# Oryctolagus cuniculus ARPC4, Actin-related protein 2/3 complex subunit 4 [G1U5Q7]

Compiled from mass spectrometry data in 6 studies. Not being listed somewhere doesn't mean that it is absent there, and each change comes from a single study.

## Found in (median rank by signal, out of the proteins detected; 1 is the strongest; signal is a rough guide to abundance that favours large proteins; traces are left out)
seminal plasma [no. 130 of 390 (1 study)]
liver [no. 350 of 800 (3 studies, 310 to 570)]
liver (Oryctolagus cuniculus with Rabbit haemorrhagic disease virus) [no. 500 of 1200 (1 study)]
heart left ventricle [no. 2100 of 4300 (1 study)]

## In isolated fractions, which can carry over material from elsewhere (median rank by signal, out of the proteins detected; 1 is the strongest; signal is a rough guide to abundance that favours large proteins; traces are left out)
sperm, membranes [no. 76 of 680 (1 study)]
brain, extracellular vesicles [no. 240 of 1600 (1 study)]